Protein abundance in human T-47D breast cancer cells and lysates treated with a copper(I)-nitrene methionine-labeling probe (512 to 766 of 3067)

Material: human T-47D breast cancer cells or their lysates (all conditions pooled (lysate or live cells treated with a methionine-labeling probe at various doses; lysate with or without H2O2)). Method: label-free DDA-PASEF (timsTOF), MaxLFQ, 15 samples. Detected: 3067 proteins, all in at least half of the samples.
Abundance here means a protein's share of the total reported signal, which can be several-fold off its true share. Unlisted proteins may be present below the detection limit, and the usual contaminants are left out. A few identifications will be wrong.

gene,protein name,amount (%),found in
TPD52,Tumor protein D52,0.041,15/15
ATP5MF,"ATP synthase F(0) complex subunit f, mitochondrial",0.041,13/15
NDUFB9,NADH dehydrogenase [ubiquinone] 1 beta subcomplex subunit 9,0.041,14/15
PSMD3,26S proteasome non-ATPase regulatory subunit 3,0.041,15/15
PPP1CA,Serine/threonine-protein phosphatase PP1-alpha catalytic subunit,0.041,15/15
PDCD6IP,Programmed cell death 6-interacting protein,0.041,15/15
SKP1,S-phase kinase-associated protein 1,0.04,15/15
CCAR1,Cell division cycle and apoptosis regulator protein 1,0.04,15/15
SELENBP1,Methanethiol oxidase,0.04,15/15
BUB3,Mitotic checkpoint protein BUB3,0.04,15/15
EIF4A3,Eukaryotic initiation factor 4A-III,0.04,15/15
DYNC1H1,Cytoplasmic dynein 1 heavy chain 1,0.04,15/15
VARS1,Valine--tRNA ligase,0.04,15/15
ATP5PB,"ATP synthase peripheral stalk subunit b, mitochondrial",0.04,15/15
SSR1,Translocon-associated protein subunit alpha,0.04,15/15
BLVRA,Biliverdin reductase A,0.04,15/15
PRMT1,Protein arginine N-methyltransferase 1,0.04,15/15
FKBP1A,Peptidyl-prolyl cis-trans isomerase FKBP1A,0.039,15/15
MACROH2A1,Core histone macro-H2A.1,0.039,15/15
QARS1,Glutamine--tRNA ligase,0.039,15/15
SDHA,"Succinate dehydrogenase [ubiquinone] flavoprotein subunit, mitochondrial",0.039,15/15
LMAN2,Vesicular integral-membrane protein VIP36,0.039,15/15
COPB1,Coatomer subunit beta,0.039,15/15
SFXN1,Sideroflexin-1,0.039,15/15
NPC2,NPC intracellular cholesterol transporter 2,0.039,12/15
CTSA,Lysosomal protective protein,0.039,11/15
MAPRE1,Microtubule-associated protein RP/EB family member 1,0.039,15/15
PUF60,Poly(U)-binding-splicing factor PUF60,0.039,15/15
EPRS1,Bifunctional glutamate/proline--tRNA ligase,0.039,15/15
YARS1,"Tyrosine--tRNA ligase, cytoplasmic",0.038,15/15
ESYT1,Extended synaptotagmin-1,0.038,15/15
HINT1,Adenosine 5'-monophosphoramidase HINT1,0.038,15/15
PSMA3,Proteasome subunit alpha type-3,0.038,15/15
CYB5B,Cytochrome b5 type B,0.038,15/15
USP14,Ubiquitin carboxyl-terminal hydrolase 14,0.038,15/15
PDCD6,Programmed cell death protein 6,0.038,15/15
UBE2V1,Ubiquitin-conjugating enzyme E2 variant 1,0.038,13/15
SLC25A1,"Tricarboxylate transport protein, mitochondrial",0.038,15/15
PSMD4,26S proteasome non-ATPase regulatory subunit 4,0.038,15/15
COPA,Coatomer subunit alpha,0.038,15/15
LGALS1,Galectin-1,0.038,11/15
WARS1,"Tryptophan--tRNA ligase, cytoplasmic",0.038,15/15
DDX3X,ATP-dependent RNA helicase DDX3X,0.037,15/15
GMPS,GMP synthase [glutamine-hydrolyzing],0.037,15/15
HSD17B12,Very-long-chain 3-oxoacyl-CoA reductase,0.037,15/15
SERPINB6,Serpin B6,0.037,15/15
PPP2CA,Serine/threonine-protein phosphatase 2A catalytic subunit alpha isoform,0.037,15/15
MARS1,"Methionine--tRNA ligase, cytoplasmic",0.037,15/15
RTCB,RNA-splicing ligase RtcB homolog,0.037,15/15
EIF3B,Eukaryotic translation initiation factor 3 subunit B,0.037,15/15
ANXA6,Annexin A6,0.037,15/15
HNRNPA0,Heterogeneous nuclear ribonucleoprotein A0,0.037,15/15
CAPRIN1,Caprin-1,0.037,15/15
VAMP3,Vesicle-associated membrane protein 3,0.037,15/15
SLC25A4,ADP/ATP translocase 1,0.037,13/15
COPG1,Coatomer subunit gamma-1,0.037,15/15
NSF,Vesicle-fusing ATPase,0.037,15/15
RHOA,Transforming protein RhoA,0.036,11/15
ERO1A,ERO1-like protein alpha,0.036,15/15
UBE2L3,Ubiquitin-conjugating enzyme E2 L3,0.036,15/15
PSMD1,26S proteasome non-ATPase regulatory subunit 1,0.036,15/15
EIF4B,Eukaryotic translation initiation factor 4B,0.036,15/15
TBCA,Tubulin-specific chaperone A,0.036,14/15
CPNE3,Copine-3,0.036,15/15
COPE,Coatomer subunit epsilon,0.036,15/15
ATP5ME,"ATP synthase F(0) complex subunit e, mitochondrial",0.036,15/15
RPL18A,Large ribosomal subunit protein eL20,0.036,15/15
GLB1,Beta-galactosidase,0.036,11/15
GNB1,Guanine nucleotide-binding protein G(I)/G(S)/G(T) subunit beta-1,0.036,14/15
PSMC6,26S proteasome regulatory subunit 10B,0.036,15/15
PLEC,Plectin,0.036,15/15
RARS1,"Arginine--tRNA ligase, cytoplasmic",0.036,15/15
ARCN1,Coatomer subunit delta,0.036,15/15
PSMB2,Proteasome subunit beta type-2,0.036,14/15
RPL10,Large ribosomal subunit protein uL16,0.035,15/15
SLIRP,"SRA stem-loop-interacting RNA-binding protein, mitochondrial",0.035,15/15
ARL8B,ADP-ribosylation factor-like protein 8B,0.035,15/15
SNRPA,U1 small nuclear ribonucleoprotein A,0.035,15/15
DHX15,ATP-dependent RNA helicase DHX15,0.035,15/15
CDK1,Cyclin-dependent kinase 1,0.035,11/15
HK1,Hexokinase-1,0.035,15/15
CDC42,Cell division control protein 42 homolog,0.035,15/15
PTMS,Parathymosin,0.035,8/15
TRA2B,Transformer-2 protein homolog beta,0.035,15/15
HINT2,Adenosine 5'-monophosphoramidase HINT2,0.035,15/15
JPT1,Jupiter microtubule associated homolog 1,0.035,15/15
PYCR1,"Pyrroline-5-carboxylate reductase 1, mitochondrial",0.035,15/15
SCP2,Sterol carrier protein 2,0.035,15/15
PSMA2,Proteasome subunit alpha type-2,0.035,15/15
BTF3L4,Transcription factor BTF3 homolog 4,0.035,15/15
EIF2S2,Eukaryotic translation initiation factor 2 subunit 2,0.035,15/15
PGRMC1,Membrane-associated progesterone receptor component 1,0.035,12/15
GAA,Lysosomal alpha-glucosidase,0.035,15/15
AKR1A1,Aldo-keto reductase family 1 member A1,0.035,15/15
BTF3,Transcription factor BTF3,0.035,13/15
LAMTOR3,Ragulator complex protein LAMTOR3,0.035,15/15
ATP6V1A,V-type proton ATPase catalytic subunit A,0.035,15/15
PSMB3,Proteasome subunit beta type-3,0.034,15/15
SEPTIN11,Septin-11,0.034,15/15
HMGB2,High mobility group protein B2,0.034,10/15
TNPO1,Transportin-1,0.034,15/15
SNRNP70,U1 small nuclear ribonucleoprotein 70 kDa,0.034,15/15
CISD1,CDGSH iron-sulfur domain-containing protein 1,0.034,14/15
LGALS3,Galectin-3,0.034,9/15
RAC1,Ras-related C3 botulinum toxin substrate 1,0.034,15/15
RPS5,Small ribosomal subunit protein uS7,0.034,15/15
RPS21,Small ribosomal subunit protein eS21,0.034,15/15
DARS2,"Aspartate--tRNA ligase, mitochondrial",0.034,15/15
DCXR,L-xylulose reductase,0.034,15/15
NDUFA13,NADH dehydrogenase [ubiquinone] 1 alpha subcomplex subunit 13,0.033,15/15
HSPH1,Heat shock protein 105 kDa,0.033,15/15
FUS,RNA-binding protein FUS,0.033,13/15
SLC25A13,"Electrogenic aspartate/glutamate antiporter SLC25A13, mitochondrial",0.033,15/15
MAGOHB,Protein mago nashi homolog 2,0.033,15/15
DECR1,"2,4-dienoyl-CoA reductase [(3E)-enoyl-CoA-producing], mitochondrial",0.033,15/15
RAB3D,Ras-related protein Rab-3D,0.033,11/15
TARS1,"Threonine--tRNA ligase 1, cytoplasmic",0.033,15/15
GET3,ATPase GET3,0.033,15/15
LAMTOR1,Ragulator complex protein LAMTOR1,0.033,15/15
G6PD,Glucose-6-phosphate 1-dehydrogenase,0.033,15/15
TOMM70,Mitochondrial import receptor subunit TOM70,0.033,15/15
RPL26,Large ribosomal subunit protein uL24,0.033,14/15
ANP32B,Acidic leucine-rich nuclear phosphoprotein 32 family member B,0.033,15/15
PRPF19,Pre-mRNA-processing factor 19,0.033,15/15
CHCHD3,MICOS complex subunit MIC19,0.033,15/15
SAFB,Scaffold attachment factor B1,0.033,15/15
STT3A,Dolichyl-diphosphooligosaccharide--protein glycosyltransferase subunit STT3A,0.033,15/15
SEPTIN6,Septin-6,0.033,15/15
TIMM44,Mitochondrial import inner membrane translocase subunit TIM44,0.033,15/15
H1-10,Histone H1.10,0.033,13/15
MLEC,Malectin,0.033,15/15
APEH,Acylamino-acid-releasing enzyme,0.033,15/15
SOD2,"Superoxide dismutase [Mn], mitochondrial",0.033,15/15
LYPLA1,Acyl-protein thioesterase 1,0.033,15/15
NIPSNAP1,Protein NipSnap homolog 1,0.033,15/15
COPZ1,Coatomer subunit zeta-1,0.032,15/15
TFG,Protein TFG,0.032,15/15
OGDH,2-oxoglutarate dehydrogenase complex component E1,0.032,15/15
HNRNPUL2,Heterogeneous nuclear ribonucleoprotein U-like protein 2,0.032,15/15
GCSH,"Glycine cleavage system H protein, mitochondrial",0.032,15/15
PSMC4,26S proteasome regulatory subunit 6B,0.032,15/15
EIF3J,Eukaryotic translation initiation factor 3 subunit J,0.032,15/15
VPS26A,Vacuolar protein sorting-associated protein 26A,0.032,15/15
PSMB5,Proteasome subunit beta type-5,0.032,15/15
LASP1,LIM and SH3 domain protein 1,0.032,14/15
DDAH2,Putative hydrolase DDAH2,0.032,15/15
EIF5,Eukaryotic translation initiation factor 5,0.032,15/15
ATP6V1B2,"V-type proton ATPase subunit B, brain isoform",0.032,15/15
SCAMP3,Secretory carrier-associated membrane protein 3,0.032,15/15
CCDC47,PAT complex subunit CCDC47,0.032,15/15
DDX1,ATP-dependent RNA helicase DDX1,0.032,15/15
CAT,Catalase,0.032,15/15
HMGB3,High mobility group protein B3,0.032,15/15
SNRNP200,U5 small nuclear ribonucleoprotein 200 kDa helicase,0.032,15/15
USP7,Ubiquitin carboxyl-terminal hydrolase 7,0.032,15/15
DAZAP1,DAZ-associated protein 1,0.032,15/15
MYDGF,Myeloid-derived growth factor,0.031,10/15
SEC24C,Protein transport protein Sec24C,0.031,15/15
AP2B1,AP-2 complex subunit beta,0.031,15/15
UBE2I,SUMO-conjugating enzyme UBC9,0.031,15/15
CTTN,Src substrate cortactin,0.031,15/15
NDUFS2,"NADH dehydrogenase [ubiquinone] iron-sulfur protein 2, mitochondrial",0.031,15/15
TOMM22,Mitochondrial import receptor subunit TOM22 homolog,0.031,15/15
VCL,Vinculin,0.031,15/15
SRSF9,Serine/arginine-rich splicing factor 9,0.031,15/15
CDV3,Protein CDV3 homolog,0.031,15/15
GCN1,Stalled ribosome sensor GCN1,0.031,15/15
TMX1,Thioredoxin-related transmembrane protein 1,0.031,15/15
ECI2,Enoyl-CoA delta isomerase 2,0.031,15/15
CHP1,Calcineurin B homologous protein 1,0.031,15/15
VAPA,Vesicle-associated membrane protein-associated protein A,0.031,14/15
CDC37,Hsp90 co-chaperone Cdc37,0.031,15/15
RPL38,Large ribosomal subunit protein eL38,0.03,15/15
ATL3,Atlastin-3,0.03,15/15
MAT2A,S-adenosylmethionine synthase isoform type-2,0.03,15/15
NDUFS1,"NADH-ubiquinone oxidoreductase 75 kDa subunit, mitochondrial",0.03,15/15
NME3,Nucleoside diphosphate kinase 3,0.03,14/15
API5,Apoptosis inhibitor 5,0.03,15/15
EIF3A,Eukaryotic translation initiation factor 3 subunit A,0.03,15/15
VIM,Vimentin,0.03,8/15
TMED4,Transmembrane emp24 domain-containing protein 4,0.03,15/15
DAD1,Dolichyl-diphosphooligosaccharide--protein glycosyltransferase subunit DAD1,0.03,14/15
SF3B2,Splicing factor 3B subunit 2,0.03,15/15
DYNLRB1,Dynein light chain roadblock-type 1,0.03,15/15
GUSB,Beta-glucuronidase,0.03,15/15
RPA3,Replication protein A 14 kDa subunit,0.03,15/15
ALDH4A1,"Delta-1-pyrroline-5-carboxylate dehydrogenase, mitochondrial",0.03,15/15
IQGAP1,Ras GTPase-activating-like protein IQGAP1,0.03,15/15
CTNNB1,Catenin beta-1,0.03,15/15
ESD,S-formylglutathione hydrolase,0.03,15/15
SUCLG1,"Succinate--CoA ligase [ADP/GDP-forming] subunit alpha, mitochondrial",0.03,14/15
ACOT1,Acyl-coenzyme A thioesterase 1,0.03,11/15
CSNK2A1,Casein kinase II subunit alpha,0.03,15/15
CTSB,Cathepsin B,0.03,14/15
DHCR7,7-dehydrocholesterol reductase,0.03,15/15
HDLBP,Vigilin,0.03,15/15
SQOR,"Sulfide:quinone oxidoreductase, mitochondrial",0.03,11/15
NDUFA5,NADH dehydrogenase [ubiquinone] 1 alpha subcomplex subunit 5,0.03,15/15
RPL8,Large ribosomal subunit protein uL2,0.029,8/15
ATP6V1E1,V-type proton ATPase subunit E 1,0.029,15/15
EFTUD2,116 kDa U5 small nuclear ribonucleoprotein component,0.029,15/15
AHSA1,Activator of 90 kDa heat shock protein ATPase homolog 1,0.029,15/15
DPP3,Dipeptidyl peptidase 3,0.029,15/15
GSS,Glutathione synthetase,0.029,15/15
MAP4,Microtubule-associated protein 4,0.029,15/15
FARSB,Phenylalanine--tRNA ligase beta subunit,0.029,15/15
XPO1,Exportin-1,0.029,15/15
PDCD5,Programmed cell death protein 5,0.029,15/15
IARS2,"Isoleucine--tRNA ligase, mitochondrial",0.029,15/15
TARDBP,TAR DNA-binding protein 43,0.029,15/15
EPCAM,Epithelial cell adhesion molecule,0.029,11/15
SDHB,"Succinate dehydrogenase [ubiquinone] iron-sulfur subunit, mitochondrial",0.029,15/15
COX6C,Cytochrome c oxidase subunit 6C,0.029,14/15
SSR3,Translocon-associated protein subunit gamma,0.029,11/15
NDUFB4,NADH dehydrogenase [ubiquinone] 1 beta subcomplex subunit 4,0.029,15/15
RDH11,Retinol dehydrogenase 11,0.029,15/15
ARL3,ADP-ribosylation factor-like protein 3,0.029,15/15
REEP5,Receptor expression-enhancing protein 5,0.029,15/15
GRHPR,Glyoxylate reductase/hydroxypyruvate reductase,0.029,15/15
ADH5,Alcohol dehydrogenase class-3,0.029,15/15
RCC1,Regulator of chromosome condensation,0.029,15/15
ABHD10,"Palmitoyl-protein thioesterase ABHD10, mitochondrial",0.029,15/15
ELOC,Elongin-C,0.029,15/15
SARNP,SAP domain-containing ribonucleoprotein,0.029,15/15
MYH10,Myosin-10,0.029,15/15
NSUN2,RNA cytosine C(5)-methyltransferase NSUN2,0.028,15/15
AIMP1,Aminoacyl tRNA synthase complex-interacting multifunctional protein 1,0.028,15/15
EIF3L,Eukaryotic translation initiation factor 3 subunit L,0.028,15/15
ABHD14B,Putative protein-lysine deacylase ABHD14B,0.028,15/15
GNAS,Guanine nucleotide-binding protein G(s) subunit alpha isoforms short,0.028,15/15
UFM1,Ubiquitin-fold modifier 1,0.028,15/15
ACADM,"Medium-chain specific acyl-CoA dehydrogenase, mitochondrial",0.028,15/15
SNU13,NHP2-like protein 1,0.028,13/15
LETM1,Mitochondrial proton/calcium exchanger protein,0.028,15/15
RPL30,Large ribosomal subunit protein eL30,0.028,15/15
RPS27,Small ribosomal subunit protein eS27,0.028,14/15
GGH,Gamma-glutamyl hydrolase,0.028,15/15
TXNL1,Thioredoxin-like protein 1,0.028,15/15
PAFAH1B2,Platelet-activating factor acetylhydrolase IB subunit alpha2,0.028,15/15
PCYT1A,Choline-phosphate cytidylyltransferase A,0.028,15/15
PSMD6,26S proteasome non-ATPase regulatory subunit 6,0.028,15/15
EIF3E,Eukaryotic translation initiation factor 3 subunit E,0.028,15/15
ATP6V0D1,V-type proton ATPase subunit d 1,0.028,15/15
HSDL2,Hydroxysteroid dehydrogenase-like protein 2,0.027,15/15
ACOT13,Acyl-coenzyme A thioesterase 13,0.027,15/15
TWF1,Twinfilin-1,0.027,15/15
FDPS,Farnesyl pyrophosphate synthase,0.027,15/15
TUBB4A,Tubulin beta-4A chain,0.027,8/15
PGM1,Phosphoglucomutase-1,0.027,15/15
PSMD12,26S proteasome non-ATPase regulatory subunit 12,0.027,15/15
NAP1L4,Nucleosome assembly protein 1-like 4,0.027,15/15
TFAM,"Transcription factor A, mitochondrial",0.027,15/15
NDUFS4,"NADH dehydrogenase [ubiquinone] iron-sulfur protein 4, mitochondrial",0.027,13/15
ACAD9,"Complex I assembly factor ACAD9, mitochondrial",0.027,15/15
RBM8A,RNA-binding protein 8A,0.027,15/15